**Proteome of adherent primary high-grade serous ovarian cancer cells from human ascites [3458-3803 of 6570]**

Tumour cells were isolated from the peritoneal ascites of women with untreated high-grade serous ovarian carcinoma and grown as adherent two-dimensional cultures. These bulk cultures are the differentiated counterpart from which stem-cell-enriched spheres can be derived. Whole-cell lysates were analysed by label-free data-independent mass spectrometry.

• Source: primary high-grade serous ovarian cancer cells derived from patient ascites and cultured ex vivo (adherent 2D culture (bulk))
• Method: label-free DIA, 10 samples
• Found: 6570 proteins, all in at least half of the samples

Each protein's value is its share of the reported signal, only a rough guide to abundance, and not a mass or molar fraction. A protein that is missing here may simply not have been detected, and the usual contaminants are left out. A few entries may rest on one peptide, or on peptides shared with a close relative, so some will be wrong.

| gene name | description | amount (ppm) |
| --- | --- | --- |
| SREK1 | Splicing regulatory glutamine/lysine-rich protein 1 | 29 |
| LZIC | Protein LZIC | 29 |
| MRPL48 | Large ribosomal subunit protein mL48 | 29 |
| CLIP2 | CAP-Gly domain-containing linker protein 2 | 29 |
| LRRC57 | Leucine-rich repeat-containing protein 57 | 29 |
| NDUFAF7 | Protein arginine methyltransferase NDUFAF7, mitochondrial | 29 |
| NUDCD1 | NudC domain-containing protein 1 | 29 |
| CD151 | CD151 antigen | 29 |
| STRBP | Spermatid perinuclear RNA-binding protein | 29 |
| ANKRD13A | Ankyrin repeat domain-containing protein 13A | 29 |
| LCMT1 | Leucine carboxyl methyltransferase 1 | 29 |
| FAM20B | Glycosaminoglycan xylosylkinase | 28 |
| CCDC92 | Coiled-coil domain-containing protein 92 | 28 |
| AGTRAP | Type-1 angiotensin II receptor-associated protein | 28 |
| SLC2A1 | Solute carrier family 2, facilitated glucose transporter member 1 | 28 |
| NDUFB7 | NADH dehydrogenase [ubiquinone] 1 beta subcomplex subunit 7 | 28 |
| UTP15 | U3 small nucleolar RNA-associated protein 15 homolog | 28 |
| EXTL2 | Exostosin-like 2 | 28 |
| CHAMP1 | Chromosome alignment-maintaining phosphoprotein 1 | 28 |
| CUL4A | Cullin-4A | 28 |
| PIGT | GPI-anchor transamidase component PIGT | 28 |
| IFIT1 | Antiviral innate immune response effector IFIT1 | 28 |
| MXRA7 | Matrix-remodeling-associated protein 7 | 28 |
| TBCB | Tubulin-folding cofactor B | 28 |
| NCOA5 | Nuclear receptor coactivator 5 | 28 |
| BPGM | Bisphosphoglycerate mutase | 28 |
| NDUFS6 | NADH dehydrogenase [ubiquinone] iron-sulfur protein 6, mitochondrial | 28 |
| TBC1D23 | TBC1 domain family member 23 | 28 |
| TRAPPC2L | Trafficking protein particle complex subunit 2-like protein | 28 |
| JCHAIN | Immunoglobulin J chain | 28 |
| MRPS18A | Large ribosomal subunit protein mL66 | 28 |
| YIF1B | Protein YIF1B | 28 |
| EMC10 | ER membrane protein complex subunit 10 | 28 |
| CCDC88C | Protein Daple | 28 |
| SLC4A2 | Anion exchange protein 2 | 28 |
| KDELR3 | ER lumen protein-retaining receptor 3 | 28 |
| NTAN1 | Protein N-terminal asparagine amidohydrolase | 28 |
| XRN1 | 5'-3' exoribonuclease 1 | 28 |
| PCM1 | Pericentriolar material 1 protein | 28 |
| SF3A2 | Splicing factor 3A subunit 2 | 28 |
| MRGPRF | Mas-related G-protein coupled receptor member F | 28 |
| SNX33 | Sorting nexin-33 | 28 |
| SART1 | U4/U6.U5 tri-snRNP-associated protein 1 | 28 |
| LPCAT3 | Lysophospholipid acyltransferase 5 | 28 |
| COMMD1 | COMM domain-containing protein 1 | 28 |
| TACO1 | Translational activator of cytochrome c oxidase 1 | 28 |
| CTR9 | RNA polymerase-associated protein CTR9 homolog | 28 |
| FAM98C | Protein FAM98C | 28 |
| QRICH1 | Transcriptional regulator QRICH1 | 28 |
| TRIP12 | E3 ubiquitin-protein ligase TRIP12 | 28 |
| MRPL58 | Large ribosomal subunit protein mL62 | 28 |
| UTRN | Utrophin | 28 |
| EFNB1 | Ephrin-B1 | 28 |
| PDGFRA | Platelet-derived growth factor receptor alpha | 28 |
| CLDND1 | Claudin domain-containing protein 1 | 28 |
| EPHB2 | Ephrin type-B receptor 2 | 28 |
| EDEM3 | ER degradation-enhancing alpha-mannosidase-like protein 3 | 28 |
| POLR1D | DNA-directed RNA polymerases I and III subunit RPAC2 | 28 |
| WDR75 | WD repeat-containing protein 75 | 28 |
| LSM14B | Protein LSM14 homolog B | 28 |
| TAB1 | TGF-beta-activated kinase 1 and MAP3K7-binding protein 1 | 28 |
| TBCEL | Tubulin-specific chaperone cofactor E-like protein | 28 |
| GALT | Galactose-1-phosphate uridylyltransferase | 28 |
| HINT3 | Adenosine 5'-monophosphoramidase HINT3 | 28 |
| MYO5C | Unconventional myosin-Vc | 28 |
| AVEN | Cell death regulator Aven | 28 |
| YTHDF1 | YTH domain-containing family protein 1 | 28 |
| BMP1 | Bone morphogenetic protein 1 | 28 |
| SLTM | SAFB-like transcription modulator | 28 |
| PPP6R3 | Serine/threonine-protein phosphatase 6 regulatory subunit 3 | 28 |
| ADGRE5 | Adhesion G protein-coupled receptor E5 | 28 |
| MRPS15 | Small ribosomal subunit protein uS15m | 28 |
| CYFIP2 | Cytoplasmic FMR1-interacting protein 2 | 28 |
| NOL3 | Nucleolar protein 3 | 28 |
| DCAF8 | DDB1- and CUL4-associated factor 8 | 28 |
| POM121C | Nuclear envelope pore membrane protein POM 121C | 28 |
| PLSCR1 | Phospholipid scramblase 1 | 28 |
| RAP2B | Ras-related protein Rap-2b | 28 |
| TFAM | Transcription factor A, mitochondrial | 28 |
| AATF | Protein AATF | 28 |
| INS | Insulin | 28 |
| ATXN1 | Ataxin-1 | 28 |
| ROCK2 | Rho-associated protein kinase 2 | 28 |
| QNG1 | Queuosine 5'-phosphate N-glycosylase/hydrolase | 28 |
| LACTB2 | Endoribonuclease LACTB2 | 28 |
| PRPS2 | Ribose-phosphate pyrophosphokinase 2 | 28 |
| CGAS | Cyclic GMP-AMP synthase | 28 |
| RARS2 | Probable arginine--tRNA ligase, mitochondrial | 28 |
| PARL | Presenilin-associated rhomboid-like protein, mitochondrial | 28 |
| C7orf25 | UPF0415 protein C7orf25 | 28 |
| CFH | Complement factor H | 28 |
| CNOT9 | CCR4-NOT transcription complex subunit 9 | 27 |
| TIMM23 | Mitochondrial import inner membrane translocase subunit Tim23 | 27 |
| TRAPPC8 | Trafficking protein particle complex subunit 8 | 27 |
| CASP7 | Caspase-7 | 27 |
| SDAD1 | Protein SDA1 homolog | 27 |
| TBCC | Tubulin-specific chaperone C | 27 |
| RPS19BP1 | Active regulator of SIRT1 | 27 |
| SCAP | Sterol regulatory element-binding protein cleavage-activating protein | 27 |
| TMEM132A | Transmembrane protein 132A | 27 |
| YLPM1 | YLP motif-containing protein 1 | 27 |
| KLHL9/KLHL13 | Kelch-like protein 9 | 27 |
| LSM14A | Protein LSM14 homolog A | 27 |
| INTS3 | Integrator complex subunit 3 | 27 |
| EARS2 | Nondiscriminating glutamyl-tRNA synthetase EARS2, mitochondrial | 27 |
| CD276 | CD276 antigen | 27 |
| ABCD1 | ATP-binding cassette sub-family D member 1 | 27 |
| PALS1 | Protein PALS1 | 27 |
| CRYAB | Alpha-crystallin B chain | 27 |
| SNX8 | Sorting nexin-8 | 27 |
| CAMK1 | Calcium/calmodulin-dependent protein kinase type 1 | 27 |
| IRF2BPL | Probable E3 ubiquitin-protein ligase IRF2BPL | 27 |
| ATXN2 | Ataxin-2 | 27 |
| PTDSS1 | Phosphatidylserine synthase 1 | 27 |
| GCLC | Glutamate--cysteine ligase catalytic subunit | 27 |
| TAB2 | TGF-beta-activated kinase 1 and MAP3K7-binding protein 2 | 27 |
| CMTR1 | Cap-specific mRNA (nucleoside-2'-O-)-methyltransferase 1 | 27 |
| AP1S3 | AP-1 complex subunit sigma-3 | 27 |
| ATP5IF1 | ATPase inhibitor, mitochondrial | 27 |
| ANKRD17 | Ankyrin repeat domain-containing protein 17 | 27 |
| PRPSAP1 | Phosphoribosyl pyrophosphate synthase-associated protein 1 | 27 |
| NOP9 | Nucleolar protein 9 | 27 |
| HDGFL3 | Hepatoma-derived growth factor-related protein 3 | 27 |
| FADD | FAS-associated death domain protein | 27 |
| TEX10 | Testis-expressed protein 10 | 27 |
| RPRD2 | Regulation of nuclear pre-mRNA domain-containing protein 2 | 27 |
| SMNDC1 | Survival of motor neuron-related-splicing factor 30 | 27 |
| PFDN5 | Prefoldin subunit 5 | 27 |
| TPMT | Thiopurine S-methyltransferase | 27 |
| CC2D1A | Coiled-coil and C2 domain-containing protein 1A | 27 |
| UTP18 | U3 small nucleolar RNA-associated protein 18 homolog | 27 |
| SPNS1 | Protein spinster homolog 1 | 27 |
| PTPN2 | Tyrosine-protein phosphatase non-receptor type 2 | 27 |
| MTMR14 | Phosphatidylinositol-3,5-bisphosphate 3-phosphatase MTMR14 | 27 |
| PIP5K1A | Phosphatidylinositol 4-phosphate 5-kinase type-1 alpha | 27 |
| STX16 | Syntaxin-16 | 27 |
| GTPBP1 | GTP-binding protein 1 | 27 |
| SLC12A2 | Solute carrier family 12 member 2 | 27 |
| PEX19 | Peroxisomal biogenesis factor 19 | 27 |
| LEO1 | RNA polymerase-associated protein LEO1 | 27 |
| COPZ2 | Coatomer subunit zeta-2 | 27 |
| PARD6B | Partitioning defective 6 homolog beta | 27 |
| MICALL1 | MICAL-like protein 1 | 27 |
| GLUL | Glutamine synthetase | 27 |
| OXSM | 3-oxoacyl-[acyl-carrier-protein] synthase, mitochondrial | 27 |
| PDPR | Pyruvate dehydrogenase phosphatase regulatory subunit, mitochondrial | 27 |
| CLCN7 | H(+)/Cl(-) exchange transporter 7 | 27 |
| SSR2 | Translocon-associated protein subunit beta | 27 |
| CEP97 | Centrosomal protein of 97 kDa | 27 |
| GALNT7 | N-acetylgalactosaminyltransferase 7 | 27 |
| UBQLN4 | Ubiquilin-4 | 27 |
| TBC1D5 | TBC1 domain family member 5 | 27 |
| TANK | TRAF family member-associated NF-kappa-B activator | 27 |
| COL18A1 | Collagen alpha-1(XVIII) chain | 27 |
| GLB1L | Beta-galactosidase-1-like protein | 27 |
| LIG1 | DNA ligase 1 | 27 |
| PSMC3IP | Homologous-pairing protein 2 homolog | 27 |
| PPP1R10 | Serine/threonine-protein phosphatase 1 regulatory subunit 10 | 27 |
| WLS | Protein wntless homolog | 27 |
| NCBP1 | Nuclear cap-binding protein subunit 1 | 27 |
| RETREG2 | Reticulophagy regulator 2 | 27 |
| ABCA1 | Phospholipid-transporting ATPase ABCA1 | 27 |
| PARN | Poly(A)-specific ribonuclease PARN | 27 |
| EXOSC3 | Exosome complex component RRP40 | 27 |
| TMED1 | Transmembrane emp24 domain-containing protein 1 | 27 |
| FAM50A | Protein FAM50A | 27 |
| RNF185 | E3 ubiquitin-protein ligase RNF185 | 26 |
| UNC50 | Protein unc-50 homolog | 26 |
| CEP170B | Centrosomal protein of 170 kDa protein B | 26 |
| ANAPC7 | Anaphase-promoting complex subunit 7 | 26 |
| CIC | Protein capicua homolog | 26 |
| SEZ6L2 | Seizure 6-like protein 2 | 26 |
| PLEKHM2 | Pleckstrin homology domain-containing family M member 2 | 26 |
| ITPR2 | Inositol 1,4,5-trisphosphate-gated calcium channel ITPR2 | 26 |
| ODR4 | Protein odr-4 homolog | 26 |
| AXIN2 | Axin-2 | 26 |
| TRIOBP | TRIO and F-actin-binding protein | 26 |
| PNPO | Pyridoxine-5'-phosphate oxidase | 26 |
| NXT1 | NTF2-related export protein 1 | 26 |
| DCUN1D5 | DCN1-like protein 5 | 26 |
| TAOK1 | Serine/threonine-protein kinase TAO1 | 26 |
| IDUA | Alpha-L-iduronidase | 26 |
| GOLT1B | Vesicle transport protein GOT1B | 26 |
| TMBIM1 | Protein lifeguard 3 | 26 |
| NDUFB2 | NADH dehydrogenase [ubiquinone] 1 beta subcomplex subunit 2, mitochondrial | 26 |
| AUH | Methylglutaconyl-CoA hydratase, mitochondrial | 26 |
| BCAR3 | Breast cancer anti-estrogen resistance protein 3 | 26 |
| MORF4L1 | Mortality factor 4-like protein 1 | 26 |
| NAA35 | N-alpha-acetyltransferase 35, NatC auxiliary subunit | 26 |
| PLXNA3 | Plexin-A3 | 26 |
| STRN4 | Striatin-4 | 26 |
| FAS | Tumor necrosis factor receptor superfamily member 6 | 26 |
| SLC4A1AP | Kanadaptin | 26 |
| NDFIP1 | NEDD4 family-interacting protein 1 | 26 |
| TXNIP | Thioredoxin-interacting protein | 26 |
| PLAT | Tissue-type plasminogen activator | 26 |
| NOL9 | Polynucleotide 5'-hydroxyl-kinase NOL9 | 26 |
| MORC3 | MORC family CW-type zinc finger protein 3 | 26 |
| SKIC8 | Superkiller complex protein 8 | 26 |
| RHBDF1 | Inactive rhomboid protein 1 | 26 |
| VPS53 | Vacuolar protein sorting-associated protein 53 homolog | 26 |
| ZNF516 | Zinc finger protein 516 | 26 |
| ABCC4 | ATP-binding cassette sub-family C member 4 | 26 |
| THBS2 | Thrombospondin-2 | 26 |
| CADM2 | Cell adhesion molecule 2 | 26 |
| MTIF2 | Translation initiation factor IF-2, mitochondrial | 26 |
| PDK1 | [Pyruvate dehydrogenase (acetyl-transferring)] kinase isozyme 1, mitochondrial | 26 |
| BRK1 | Protein BRICK1 | 26 |
| CHCHD4 | Mitochondrial intermembrane space import and assembly protein 40 | 26 |
| MYO5B | Unconventional myosin-Vb | 26 |
| NEMF | Ribosome quality control complex subunit NEMF | 26 |
| OGFR | Opioid growth factor receptor | 26 |
| PKN2 | Serine/threonine-protein kinase N2 | 26 |
| PAF1 | RNA polymerase II-associated factor 1 homolog | 26 |
| MAPK14 | Mitogen-activated protein kinase 14 | 26 |
| MICOS10 | MICOS complex subunit MIC10 | 26 |
| INTS11 | Integrator complex subunit 11 | 26 |
| AMMECR1 | Nuclear protein AMMECR1 | 26 |
| CMPK2 | UMP-CMP kinase 2, mitochondrial | 26 |
| UXS1 | UDP-glucuronic acid decarboxylase 1 | 26 |
| ACSF2 | Medium-chain acyl-CoA ligase ACSF2, mitochondrial | 26 |
| YIPF1 | Protein YIPF1 | 26 |
| VRK2 | Serine/threonine-protein kinase VRK2 | 26 |
| TBC1D20 | TBC1 domain family member 20 | 26 |
| UBL4A | Ubiquitin-like protein 4A | 26 |
| TCEAL3 | Transcription elongation factor A protein-like 3 | 26 |
| FBLL1 | RNA 2'-O-methyltransferase FBLL1 | 26 |
| TBC1D1 | TBC1 domain family member 1 | 26 |
| STARD13 | StAR-related lipid transfer protein 13 | 26 |
| P4HTM | Transmembrane prolyl 4-hydroxylase | 26 |
| NUP35 | Nucleoporin NUP35 | 26 |
| SYMPK | Symplekin | 26 |
| RIDA | 2-iminobutanoate/2-iminopropanoate deaminase | 26 |
| PPAN | Suppressor of SWI4 1 homolog | 26 |
| GMDS | GDP-mannose 4,6 dehydratase | 26 |
| B4GALT4 | Beta-1,4-galactosyltransferase 4 | 26 |
| MRI1 | Methylthioribose-1-phosphate isomerase | 26 |
| NCS1 | Neuronal calcium sensor 1 | 26 |
| CD109 | CD109 antigen | 26 |
| PAK1IP1 | p21-activated protein kinase-interacting protein 1 | 26 |
| RCC2 | Protein RCC2 | 26 |
| FNBP1L | Formin-binding protein 1-like | 26 |
| RASA1 | Ras GTPase-activating protein 1 | 26 |
| THOC1 | THO complex subunit 1 | 26 |
| GPAT4 | Glycerol-3-phosphate acyltransferase 4 | 26 |
| DNTTIP1 | Deoxynucleotidyltransferase terminal-interacting protein 1 | 26 |
| MRPS18B | Small ribosomal subunit protein mS40 | 26 |
| CIAPIN1 | Anamorsin | 26 |
| ARFGEF2 | Brefeldin A-inhibited guanine nucleotide-exchange protein 2 | 26 |
| MME | Neprilysin | 26 |
| ELMO2 | Engulfment and cell motility protein 2 | 25 |
| RBM15B | Putative RNA-binding protein 15B | 25 |
| RAB29 | Ras-related protein Rab-7L1 | 25 |
| TMEM106B | Transmembrane protein 106B | 25 |
| MRPS18C | Small ribosomal subunit protein bS18m | 25 |
| ARVCF | Splicing regulator ARVCF | 25 |
| PVR | Poliovirus receptor | 25 |
| BRD4 | Bromodomain-containing protein 4 | 25 |
| BMP2K | BMP-2-inducible protein kinase | 25 |
| ABHD14B | Putative protein-lysine deacylase ABHD14B | 25 |
| BET1 | BET1 homolog | 25 |
| DIS3L2 | DIS3-like exonuclease 2 | 25 |
| NUB1 | NEDD8 ultimate buster 1 | 25 |
| PXN | Paxillin | 25 |
| GGPS1 | Geranylgeranyl pyrophosphate synthase | 25 |
| RRP9 | U3 small nucleolar RNA-interacting protein 2 | 25 |
| PIK3C2A | Phosphatidylinositol 4-phosphate 3-kinase C2 domain-containing subunit alpha | 25 |
| GEMIN8 | Gem-associated protein 8 | 25 |
| FDX1 | Adrenodoxin, mitochondrial | 25 |
| PEAK1 | Inactive tyrosine-protein kinase PEAK1 | 25 |
| IRS2 | Insulin receptor substrate 2 | 25 |
| GOLGA7 | Golgin subfamily A member 7 | 25 |
| COG6 | Conserved oligomeric Golgi complex subunit 6 | 25 |
| SRR | Serine racemase | 25 |
| SNX17 | Sorting nexin-17 | 25 |
| MGAT1 | Alpha-1,3-mannosyl-glycoprotein 2-beta-N-acetylglucosaminyltransferase | 25 |
| TOM1L2 | TOM1-like protein 2 | 25 |
| CDC26 | Anaphase-promoting complex subunit CDC26 | 25 |
| LTBP1 | Latent-transforming growth factor beta-binding protein 1 | 25 |
| GXYLT1 | Glucoside xylosyltransferase 1 | 25 |
| SENP3 | Sentrin-specific protease 3 | 25 |
| MRPL14 | Large ribosomal subunit protein uL14m | 25 |
| FTSJ1 | tRNA (cytidine(32)/guanosine(34)-2'-O)-methyltransferase | 25 |
| MRPL52 | Large ribosomal subunit protein mL52 | 25 |
| SNX18 | Sorting nexin-18 | 25 |
| TCEA1 | Transcription elongation factor A protein 1 | 25 |
| EVI5 | Ecotropic viral integration site 5 protein homolog | 25 |
| SRPK2 | SRSF protein kinase 2 | 25 |
| BAG4 | BAG family molecular chaperone regulator 4 | 25 |
| TSC1 | Hamartin | 25 |
| DDX51 | ATP-dependent RNA helicase DDX51 | 25 |
| PRSS23 | Serine protease 23 | 25 |
| CYP2S1 | Cytochrome P450 2S1 | 25 |
| URI1 | Unconventional prefoldin RPB5 interactor 1 | 25 |
| SMARCE1 | SWI/SNF-related matrix-associated actin-dependent regulator of chromatin subfamily E member 1 | 25 |
| MED4 | Mediator of RNA polymerase II transcription subunit 4 | 25 |
| WIPF2 | WAS/WASL-interacting protein family member 2 | 25 |
| ZDHHC5 | Palmitoyltransferase ZDHHC5 | 25 |
| BORCS5 | BLOC-1-related complex subunit 5 | 25 |
| NDUFA3 | NADH dehydrogenase [ubiquinone] 1 alpha subcomplex subunit 3 | 25 |
| ANKHD1 | Ankyrin repeat and KH domain-containing protein 1 | 25 |
| NUBP1 | Cytosolic Fe-S cluster assembly factor NUBP1 | 25 |
| ZNF512 | Zinc finger protein 512 | 25 |
| PDCD2L | Programmed cell death protein 2-like | 25 |
| KIF3C | Kinesin-like protein KIF3C | 25 |
| ZC3H14 | Zinc finger CCCH domain-containing protein 14 | 25 |
| L3HYPDH | Trans-3-hydroxy-L-proline dehydratase | 25 |
| COG5 | Conserved oligomeric Golgi complex subunit 5 | 25 |
| GPX7 | Glutathione peroxidase 7 | 25 |
| ANTXR1 | Anthrax toxin receptor 1 | 25 |
| FUT8 | Alpha-(1,6)-fucosyltransferase | 25 |
| SCARB1 | Scavenger receptor class B member 1 | 25 |
| SPTLC2 | Serine palmitoyltransferase 2 | 25 |
| PIP4K2A | Phosphatidylinositol 5-phosphate 4-kinase type-2 alpha | 25 |
| RFK | Riboflavin kinase | 25 |
| SLC39A14 | Metal cation symporter ZIP14 | 25 |
| BPNT1 | 3'(2'),5'-bisphosphate nucleotidase 1 | 25 |
| NPEPL1 | Probable aminopeptidase NPEPL1 | 25 |
| SLC38A10 | Solute carrier family 38 member 10 | 25 |
| CTU1 | Cytoplasmic tRNA 2-thiolation protein 1 | 25 |
| GNE | Bifunctional UDP-N-acetylglucosamine 2-epimerase/N-acetylmannosamine kinase | 25 |
| FLYWCH2 | FLYWCH family member 2 | 25 |
| IFIT3 | Interferon-induced protein with tetratricopeptide repeats 3 | 25 |
| LRRC8A | Volume-regulated anion channel subunit LRRC8A | 25 |
| RBM28 | RNA-binding protein 28 | 25 |
| CHCHD1 | Small ribosomal subunit protein mS37 | 25 |
| SLFN5 | Schlafen family member 5 | 25 |
| CORO1A | Coronin-1A | 25 |
| NDC1 | Nucleoporin NDC1 | 25 |
| NTPCR | Cancer-related nucleoside-triphosphatase | 25 |
| TUBGCP2 | Gamma-tubulin complex component 2 | 25 |
| MBNL2 | Muscleblind-like protein 2 | 25 |
| POLR2I | DNA-directed RNA polymerase II subunit RPB9 | 25 |
| FAT1 | Protocadherin Fat 1 | 25 |
| S100A4 | Protein S100-A4 | 25 |
| ROMO1 | Reactive oxygen species modulator 1 | 25 |
| ABI2 | Abl interactor 2 | 25 |
| RABGAP1L | Rab GTPase-activating protein 1-like | 25 |
| GNL2 | Nucleolar GTP-binding protein 2 | 24 |
| TMEM222 | Transmembrane protein 222 | 24 |
| CAMK2D | Calcium/calmodulin-dependent protein kinase type II subunit delta | 24 |
| CTU2 | Cytoplasmic tRNA 2-thiolation protein 2 | 24 |
| PRORP | Mitochondrial ribonuclease P catalytic subunit | 24 |
| PLIN2 | Perilipin-2 | 24 |
| AMDHD2 | N-acetylglucosamine-6-phosphate deacetylase | 24 |
| SLIT3 | Slit homolog 3 protein | 24 |